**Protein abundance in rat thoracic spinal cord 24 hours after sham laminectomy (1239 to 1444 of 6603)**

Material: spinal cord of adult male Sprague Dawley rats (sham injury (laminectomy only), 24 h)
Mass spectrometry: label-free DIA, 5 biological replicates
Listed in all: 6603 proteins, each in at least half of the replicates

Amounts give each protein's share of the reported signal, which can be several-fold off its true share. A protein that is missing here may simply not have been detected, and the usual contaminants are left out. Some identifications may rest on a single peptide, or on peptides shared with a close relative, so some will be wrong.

1239. Gdap1l1 – Ganglioside-induced differentiation-associated protein 1-like 1 [B4F774] [110 ppm]
1240. Capn5 – Calpain-5 [Q8R4C0] [110 ppm]
1241. Fsd1 – Fibronectin type III and SPRY domain-containing protein 1 [B1H2A2] [110 ppm]
1242. Hnrnpa1 – Heterogeneous nuclear ribonucleoprotein A1 [P04256] [110 ppm]
1243. Serpinb9 – Serpin family B member 9 [Q6AYF8] [110 ppm]
1244. Get3 – ATPase Get3 [G3V9T7] [110 ppm]
1245. Pon2 – Serum paraoxonase/arylesterase 2 [Q6AXM8] [110 ppm]
1246. Bckdhb – 2-oxoisovalerate dehydrogenase subunit beta, mitochondrial [P35738] [110 ppm]
1247. Sbf1 – SET binding factor 1 [M0RAP5] [110 ppm]
1248. Chid1 – Chitinase domain-containing protein 1 [A0JPQ9] [110 ppm]
1249. Rab4b – Ras-related protein Rab-4B [P51146] [110 ppm]
1250. Cox7c – Cytochrome c oxidase subunit 7C, mitochondrial [P80432] [110 ppm]
1251. Cdc23 – Cell division cycle protein 23 homolog [A0A8I6ANL9] [110 ppm]
1252. Vars1 – Valine--tRNA ligase [Q04462] [110 ppm]
1253. Slc30a9 – Proton-coupled zinc antiporter SLC30A9, mitochondrial [A0A8I5ZUD8] [110 ppm]
1254. Mapk12 – Mitogen-activated protein kinase 12 [Q63538] [110 ppm]
1255. Mlec – Malectin [Q5FVQ4] [110 ppm]
1256. Dhcr7 – 7-dehydrocholesterol reductase [Q9Z2Z8] [110 ppm]
1257. Ttyh1 – Protein tweety homolog 1 [P0C5X8] [110 ppm]
1258. Ampd2 – AMP deaminase 2 [Q02356] [110 ppm]
1259. Has1 – Hyaluronan synthase 1 [Q8CH93] [100 ppm]
1260. Rpl38 – Large ribosomal subunit protein eL38 [P63174] [100 ppm]
1261. Cryab – Alpha-crystallin B chain [P23928] [100 ppm]
1262. Dcakd – Dephospho-CoA kinase domain-containing protein [Q6AY55] [100 ppm]
1263. Slc44a2 – Choline transporter-like protein 2 [B4F795] [100 ppm]
1264. Eif3m – Eukaryotic translation initiation factor 3 subunit M [D3ZAZ0] [100 ppm]
1265. Crip2 – Cysteine-rich protein 2 [P36201] [100 ppm]
1266. Ddhd1 – DDHD domain containing 1 [A0A8I5ZK24] [100 ppm]
1267. Osgep – tRNA N6-adenosine threonylcarbamoyltransferase [Q9WVS2] [100 ppm]
1268. Dnajc6 – Auxilin [A0A8I6AMT9] [100 ppm]
1269. Rap1b – Ras-related protein Rap-1b [Q62636] [100 ppm]
1270. Gcdh – Glutaryl-CoA dehydrogenase, mitochondrial [A0A8I5ZN89] [100 ppm]
1271. Ndufa13 – NADH dehydrogenase [ubiquinone] 1 alpha subcomplex subunit 13 [F1LZC5] [100 ppm]
1272. Ago1 – Protein argonaute-1 [A0A8I5ZP12] [100 ppm]
1273. Flot2 – Flotillin-2 [Q9Z2S9] [100 ppm]
1274. Api5 – Apoptosis inhibitor 5 [B1WC49] [100 ppm]
1275. Nqo2 – Ribosyldihydronicotinamide dehydrogenase [quinone] [Q6AY80] [100 ppm]
1276. Npm1 – Nucleophosmin [P13084] [100 ppm]
1277. Fahd2a – Oxaloacetate tautomerase Fahd2a, mitochondrial [B2RYW9] [100 ppm]
1278. Tmem201 – Transmembrane protein 201 [D3ZBW3] [100 ppm]
1279. Kcna3 – Potassium voltage-gated channel subfamily A member 3 [P15384] [100 ppm, seen in 3 of 5]
1280. Gmpr – GMP reductase 1 [Q9Z244] [100 ppm]
1281. Mgst1 – Microsomal glutathione S-transferase 1 [P08011] [100 ppm]
1282. Rad23b – UV excision repair protein RAD23 homolog B [Q4KMA2] [100 ppm]
1283. Psmb1 – Proteasome subunit beta type-1 [P18421] [100 ppm]
1284. Mt-co1 – Cytochrome c oxidase subunit 1 [P05503] [100 ppm]
1285. Osbpl1a – Oxysterol-binding protein-related protein 1 [Q8K4M9] [100 ppm]
1286. Dlgap4 – Disks large-associated protein 4 [P97839] [100 ppm]
1287. Kif2a – Kinesin-like protein KIF2A [Q9WV63] [100 ppm]
1288. Acin1 – Apoptotic chromatin condensation inducer in the nucleus [E9PST5] [100 ppm]
1289. Kcnc3 – Voltage-gated potassium channel KCNC3 [Q01956] [100 ppm]
1290. Eif2b3 – Translation initiation factor eIF2B subunit gamma [P70541] [100 ppm]
1291. Gamt – Guanidinoacetate N-methyltransferase [P10868] [100 ppm]
1292. Asl – Argininosuccinate lyase [P20673] [100 ppm]
1293. Cyb5b – Cytochrome b5 type B [P04166] [100 ppm]
1294. Rpl9 – Large ribosomal subunit protein uL6 [P17077] [100 ppm]
1295. Ncln – BOS complex subunit NCLN [Q5XIA1] [100 ppm]
1296. Acad9 – Complex I assembly factor ACAD9, mitochondrial [B1WC61] [100 ppm]
1297. Psmc3 – 26S proteasome regulatory subunit 6A [Q63569] [100 ppm]
1298. Rpl35a – Large ribosomal subunit protein eL33 [P04646] [100 ppm]
1299. Flot1 – Flotillin-1 [Q9Z1E1] [100 ppm]
1300. Abcd3 – ATP-binding cassette sub-family D member 3 [P16970] [100 ppm]
1301. Tagln2 – Transgelin-2 [Q5XFX0] [100 ppm]
1302. Mtpn – Myotrophin [P62775] [100 ppm]
1303. Slc4a10 – Sodium-driven chloride bicarbonate exchanger [Q80ZA5] [100 ppm]
1304. Twf1 – Twinfilin-1 [Q5RJR2] [100 ppm]
1305. Ric8a – Chaperone Ric-8A [Q80ZG1] [100 ppm]
1306. Nap1l1 – Nucleosome assembly protein 1-like 1 [Q9Z2G8] [100 ppm]
1307. Copg1 – Coatomer subunit gamma-1 [Q4AEF8] [100 ppm]
1308. Myl9 – Myosin regulatory light polypeptide 9 [Q64122] [100 ppm]
1309. Ube2r2 – E2 ubiquitin-conjugating enzyme [A0A8J8Y4N8] [100 ppm]
1310. Mapk8ip3 – C-Jun-amino-terminal kinase-interacting protein 3 [E9PSK7] [100 ppm]
1311. Inpp5j – Phosphatidylinositol 4,5-bisphosphate 5-phosphatase A [Q9JMC1] [100 ppm]
1312. Sik3 – Serine/threonine-protein kinase SIK3 [A0A8I6A0T3] [100 ppm]
1313. Usp15 – Ubiquitin carboxyl-terminal hydrolase 15 [Q9R085] [100 ppm]
1314. Epb41l1 – Band 4.1-like protein 1 [Q9WTP0] [100 ppm]
1315. Hnrnpm – Heterogeneous nuclear ribonucleoprotein M [Q62826] [100 ppm]
1316. Cnpy3 – Protein canopy homolog 3 [G3V828] [99 ppm]
1317. Pmm2 – Phosphomannomutase [F7F1X7] [99 ppm]
1318. Jup – Junction plakoglobin [Q6P0K8] [99 ppm]
1319. Dctn3l1 – Dynactin 3-like 1 [A0A8I6AIV4] [99 ppm]
1320. Tmsb4x – Thymosin beta-4 [P62329] [99 ppm]
1321. Ctnnb1 – Catenin beta-1 [Q9WU82] [99 ppm]
1322. Wnk1 – Serine/threonine-protein kinase WNK1 [Q9JIH7] [99 ppm]
1323. Hadh – Hydroxyacyl-coenzyme A dehydrogenase, mitochondrial [Q9WVK7] [99 ppm]
1324. Vcl – Vinculin [P85972] [99 ppm]
1325. Cacybp – Calcyclin-binding protein [Q6AYK6] [99 ppm]
1326. Adh5 – Alcohol dehydrogenase class-3 [P12711] [99 ppm]
1327. Ubr4 – E3 ubiquitin-protein ligase UBR4 [Q2TL32] [99 ppm]
1328. Tagln – Transgelin [P31232] [99 ppm]
1329. Cd151 – CD151 antigen [Q9QZA6] [99 ppm]
1330. Gpcpd1 – Glycerophosphocholine phosphodiesterase GPCPD1 [Q80VJ4] [99 ppm]
1331. Rab35 – Ras-related protein Rab-35 [Q5U316] [99 ppm]
1332. Isoc1 – Isochorismatase domain-containing protein 1 [Q6I7R3] [98 ppm]
1333. Ggt1 – Glutathione hydrolase 1 proenzyme [P07314] [98 ppm]
1334. Carhsp1 – Calcium-regulated heat stable protein 1 [Q9WU49] [98 ppm]
1335. Emc2 – ER membrane protein complex subunit 2 [B0BNG0] [98 ppm]
1336. Aldh7a1 – Alpha-aminoadipic semialdehyde dehydrogenase [Q64057] [98 ppm]
1337. Rab5b – small monomeric GTPase [A1L1J8] [98 ppm]
1338. Adpgk – ADP-dependent glucokinase [G3V784] [98 ppm]
1339. Cops4 – COP9 signalosome complex subunit 4 [Q68FS2] [98 ppm]
1340. Cops2 – COP9 signalosome complex subunit 2 [P61203] [97 ppm]
1341. Csnk1d – Casein kinase I isoform delta [Q06486] [97 ppm]
1342. Inpp5b – Type II inositol 1,4,5-trisphosphate 5-phosphatase [F1LP71] [97 ppm]
1343. Wdr7 – WD repeat-containing protein 7 [Q9ERH3] [97 ppm]
1344. Bsn – Protein bassoon [O88778] [97 ppm]
1345. Psmd12 – 26S proteasome non-ATPase regulatory subunit 12 [A0A8I6AAD5] [97 ppm]
1346. Tmem30a – Cell cycle control protein 50A [Q6AY41] [97 ppm]
1347. Rap1gap – Rap1 GTPase-activating protein [F1LV89] [97 ppm]
1348. Arl3 – ADP-ribosylation factor-like protein 3 [P37996] [97 ppm]
1349. Snx3 – Sorting nexin-3 [Q5U211] [97 ppm]
1350. Nckipsd – NCK interacting protein with SH3 domain [D3ZWX4] [97 ppm]
1351. Iqsec1 – IQ motif and SEC7 domain-containing protein 1 [A0A0G2JUG7] [97 ppm]
1352. Lgi1 – Leucine-rich glioma-inactivated protein 1 [Q8K4Y5] [97 ppm]
1353. Sirpa – Tyrosine-protein phosphatase non-receptor type substrate 1 [P97710] [96 ppm]
1354. Fer – Tyrosine-protein kinase Fer [P09760] [96 ppm]
1355. Csnk2a1 – Casein kinase II subunit alpha [P19139] [96 ppm]
1356. Htt – Huntingtin [P51111] [96 ppm]
1357. Hnrnpc – Heterogeneous nuclear ribonucleoprotein C [G3V9R8] [96 ppm]
1358. Exoc4 – Exocyst complex component 4 [Q62824] [96 ppm]
1359. Pgrmc2 – Membrane-associated progesterone receptor component 2 [Q5XIU9] [96 ppm]
1360. Fkbp5 – peptidylprolyl isomerase [F7EYK0] [96 ppm]
1361. Rab21 – Ras-related protein Rab-21 [Q6AXT5] [96 ppm]
1362. Psmb5 – Proteasome subunit beta type-5 [P28075] [96 ppm]
1363. Dcps – m7GpppX diphosphatase [Q8K4F7] [96 ppm]
1364. Ca3 – Carbonic anhydrase 3 [P14141] [96 ppm]
1365. Supv3l1 – ATP-dependent RNA helicase SUPV3L1, mitochondrial [Q5EBA1] [96 ppm]
1366. Rpl18a – Large ribosomal subunit protein eL20 [P62718] [96 ppm]
1367. Nudc – Nuclear migration protein nudC [Q63525] [96 ppm]
1368. Hnrnpl – Heterogeneous nuclear ribonucleoprotein L [F1LQ48] [96 ppm]
1369. Eci2 – Enoyl-CoA delta isomerase 2 [Q5XIC0] [95 ppm]
1370. Kpna4 – Karyopherin subunit alpha 4 [F7FQB8] [95 ppm]
1371. Hebp2 – Heme-binding protein 2 [D3ZHC4] [95 ppm]
1372. Slc25a27 – Mitochondrial uncoupling protein 4 [A6JJ30] [95 ppm]
1373. Nsfl1c – NSFL1 cofactor p47 [O35987] [95 ppm]
1374. Coro1b – Coronin-1B [O89046] [95 ppm]
1375. Nsdhl – Sterol-4-alpha-carboxylate 3-dehydrogenase, decarboxylating [Q5PPL3] [95 ppm]
1376. Smcr8 – SMCR8-C9orf72 complex subunit [D3ZJR6] [95 ppm]
1377. Kif5c – Kinesin heavy chain isoform 5C [P56536] [95 ppm]
1378. Cpeb3 – Cytoplasmic polyadenylation element binding protein 3 [D4AD99] [95 ppm]
1379. Dhx57 – Putative ATP-dependent RNA helicase DHX57 [A0A0G2JZH9] [95 ppm]
1380. Nlgn2 – Neuroligin-2 [Q62888] [95 ppm]
1381. Rap2b – Ras-related protein Rap-2b [P61227] [94 ppm]
1382. Me3 – Malic enzyme [A0A8I6AK15] [94 ppm]
1383. Hars1 – Histidine--tRNA ligase, cytoplasmic [A0A8J8YFS5] [94 ppm]
1384. Dbn1 – Drebrin [Q07266] [94 ppm]
1385. Sec23a – Protein transport protein SEC23 [B5DFC3] [94 ppm]
1386. Cd200 – OX-2 membrane glycoprotein [P04218] [94 ppm]
1387. Wnk2 – non-specific serine/threonine protein kinase [A0A8I6AC38] [93 ppm]
1388. Gyg1 – Glycogenin-1 [O08730] [93 ppm]
1389. Ap3m2 – AP-3 complex subunit mu-2 [P53678] [93 ppm]
1390. Mtmr2 – Phosphatidylinositol-3,5-bisphosphate 3-phosphatase MTMR2 [A0A8I5ZTB8] [93 ppm]
1391. Clvs1 – Clavesin-1 [A6JFQ6] [93 ppm]
1392. Dync1li2 – Cytoplasmic dynein 1 light intermediate chain 2 [Q62698] [93 ppm]
1393. Rptor – Regulatory-associated protein of mTOR [D3ZDU2] [92 ppm]
1394. Chmp4b – Charged multivesicular body protein 4B [A0A8I5ZP83] [92 ppm]
1395. Rpl3 – Large ribosomal subunit protein uL3 [P21531] [92 ppm]
1396. Hnrnph2 – Heterogeneous nuclear ribonucleoprotein H2 [Q6AY09] [92 ppm]
1397. Vps13a – Vacuolar protein sorting 13 homolog A [A0A8I6A4A2] [92 ppm]
1398. Plcb1 – 1-phosphatidylinositol 4,5-bisphosphate phosphodiesterase beta-1 [P10687] [92 ppm]
1399. Myl6 – Myosin light polypeptide 6 [Q64119] [92 ppm]
1400. Slc22a23 – Solute carrier family 22 member 23 [Q9QZG1] [92 ppm]
1401. Mt-nd5 – NADH-ubiquinone oxidoreductase chain 5 [P11661] [92 ppm]
1402. Rheb – GTP-binding protein Rheb [Q62639] [92 ppm]
1403. Ninj2 – Ninjurin-2 [Q9JHE8] [92 ppm]
1404. Abca2 – ATP-binding cassette sub-family A member 2 [Q9ESR9] [92 ppm]
1405. Dhx9 – ATP-dependent RNA helicase A [A0A8I6ABZ7] [92 ppm]
1406. Rps12l9 – 40S ribosomal protein S12 [A0A8I6AKK1] [92 ppm]
1407. Eif3c – Eukaryotic translation initiation factor 3 subunit C [B5DFC8] [92 ppm]
1408. Khdrbs3 – KH domain-containing, RNA-binding, signal transduction-associated protein 3 [Q9JLP1] [92 ppm]
1409. Frrs1l – DOMON domain-containing protein FRRS1L [D3ZE85] [92 ppm]
1410. Hagh – Hydroxyacylglutathione hydrolase, mitochondrial [O35952] [91 ppm]
1411. Pgm3 – Phosphoacetylglucosamine mutase [B2RYN0] [91 ppm]
1412. Cops5 – COP9 signalosome complex subunit 5 [F7EUU4] [91 ppm]
1413. Aimp1 – Aminoacyl tRNA synthetase complex-interacting multifunctional protein 1 [A0A8I6A263] [91 ppm]
1414. Diaph1 – Protein diaphanous homolog 1 [F1M775] [91 ppm]
1415. Gnai3 – Guanine nucleotide-binding protein G(i) subunit alpha-3 [P08753] [91 ppm]
1416. Psmb3 – Proteasome subunit beta type-3 [P40112] [91 ppm]
1417. Ppp2r2a – Serine/threonine-protein phosphatase 2A 55 kDa regulatory subunit B alpha isoform [P36876] [91 ppm]
1418. Lancl2 – LanC-like protein 2 [Q68FQ9] [91 ppm]
1419. Esd – S-formylglutathione hydrolase [B0BNE5] [91 ppm]
1420. Farp1 – FERM, ARHGEF and pleckstrin domain-containing protein 1 [F1LYQ8] [91 ppm]
1421. Serpinb6a – Serpin B6 [A6J7I2] [91 ppm]
1422. Ppox – Amine oxidase [D3ZVN7] [90 ppm]
1423. Osbpl8 – Oxysterol-binding protein [A0A0G2JXN8] [90 ppm]
1424. Ank3 – Ankyrin-3 [O70511] [90 ppm]
1425. Nans – N-acetylneuraminate-9-phosphate synthase [B1WC26] [90 ppm]
1426. Ptpn6 – Tyrosine-protein phosphatase non-receptor type 6 [P81718] [90 ppm]
1427. Camkk1 – Calcium/calmodulin-dependent protein kinase kinase 1 [P97756] [90 ppm]
1428. Itgb8 – Integrin beta [A0A0G2JVU1] [90 ppm]
1429. Vamp2 – Vesicle-associated membrane protein 2 [P63045] [90 ppm]
1430. Naxe – NAD(P)H-hydrate epimerase [B0BNM1] [90 ppm]
1431. Hip1r – Huntingtin-interacting protein 1-related protein [F1LML7] [90 ppm]
1432. Ube2o – (E3-independent) E2 ubiquitin-conjugating enzyme [A0A8I6A0W6] [90 ppm]
1433. Sgta – Small glutamine-rich tetratricopeptide repeat-containing protein alpha [O70593] [90 ppm]
1434. Psmd1 – 26S proteasome non-ATPase regulatory subunit 1 [O88761] [90 ppm]
1435. Nqo1 – NAD(P)H dehydrogenase [quinone] 1 [P05982] [90 ppm]
1436. Tmx3 – Protein disulfide-isomerase TMX3 [M0R402] [90 ppm]
1437. Srsf3 – Serine/arginine-rich splicing factor 3 [A0A8I6A2P1] [89 ppm]
1438. Uggt1 – UDP-glucose:glycoprotein glucosyltransferase 1 [Q9JLA3] [89 ppm]
1439. Glrx3 – Glutaredoxin-3 [Q9JLZ1] [89 ppm]
1440. Mapkap1 – Target of rapamycin complex 2 subunit MAPKAP1 [Q6AYF1] [89 ppm]
1441. Engase – Cytosolic endo-beta-N-acetylglucosaminidase [D4AE03] [89 ppm]
1442. Snapin – SNARE-associated protein Snapin [P60192] [89 ppm]
1443. Smurf1 – E3 ubiquitin-protein ligase [A0A0G2K612] [89 ppm, seen in 4 of 5]
1444. Anxa4 – Annexin A4 [P55260] [89 ppm]